**Rattus norvegicus Cyld (Ubiquitin carboxyl-terminal hydrolase CYLD) [Q66H62]**

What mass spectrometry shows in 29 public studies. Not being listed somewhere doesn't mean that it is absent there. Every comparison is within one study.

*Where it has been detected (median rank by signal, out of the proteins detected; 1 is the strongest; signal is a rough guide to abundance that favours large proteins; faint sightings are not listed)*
- PC12 cells [rank 340 of 3600 (1 study)]
- nucleus accumbens [rank 910 of 5900 (2 studies, 730 to 1100)]
- lateral septum [rank 900 of 3800 (1 study)]
- medial prefrontal cortex [rank 1000 of 4500 (1 study)]
- hippocampus [rank 1500 of 4800 (7 studies, 1200 to 2200)]
- visual cortex [rank 950 of 1900 (1 study)]
- medial amygdala [rank 1500 of 4500 (1 study)]
- frontal cortex [rank 2000 of 5800 (2 studies, 1500 to 2500)]
- cerebral cortex [rank 1800 of 3900 (1 study)]
- cerebellum molecular layer [rank 2200 of 5100 (1 study)]
- brain [rank 1700 of 3100 (4 studies, 1600 to 3000)]
- neocortex [rank 1900 of 3300 (1 study)]
- spinal cord [rank 3000 of 6200 (3 studies, 2600 to 3000)]
- cerebellar white matter [rank 2700 of 4900 (1 study)]
- testis [rank 2600 of 4200 (2 studies, 1900 to 3300)]
- cultured neuronal cells [rank 4100 of 6300 (1 study)]
- heart primordium [rank 4500 of 7200 (1 study)]
- INS-1E cells [rank 5400 of 10000 (1 study)]
- neurointermediate lobe of pituitary [rank 4700 of 7000 (1 study)]

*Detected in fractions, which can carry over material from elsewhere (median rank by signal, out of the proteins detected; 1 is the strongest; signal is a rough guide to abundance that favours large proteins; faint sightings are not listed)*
- frontal cortex, synaptosomes [rank 1300 of 6700 (1 study)]

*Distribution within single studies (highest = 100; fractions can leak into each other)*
- fractions of INS-1E cells: cytoplasm 100, whole 46, nucleus 39, membranes 5

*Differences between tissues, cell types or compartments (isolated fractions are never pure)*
- cytoplasm vs total lysate [Rattus norvegicus INS-1E cells]: 1.7x higher (n=3)
- membrane fraction vs total lysate [Rattus norvegicus INS-1E cells]: 8.3x lower (n=3)

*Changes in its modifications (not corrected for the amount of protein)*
- S415 and/or S419 phosphorylation (Q66H62): DNP vs untreated [differentiated rat L6 myotubes]: 2.7x higher (n=4)
- S415 and/or S419 phosphorylation (Q66H62): aripiprazole vs untreated [differentiated rat L6 myotubes]: quantified only in aripiprazole (n=4)